**Danio rerio gripap1 (GRIP1-associated protein 1)**

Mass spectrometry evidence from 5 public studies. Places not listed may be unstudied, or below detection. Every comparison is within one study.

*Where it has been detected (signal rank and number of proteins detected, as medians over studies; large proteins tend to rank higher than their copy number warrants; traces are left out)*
* ventricle  no. 2100 of 5000 (1 study)
* atrium  no. 2200 of 5300 (1 study)
* embryo  no. 2100 of 3800 (1 study)
* sperm  no. 3100 of 4700 (1 study)
* liver  no. 3600 of 5200 (1 study)
* larval trunk  no. 4000 of 5700 (1 study)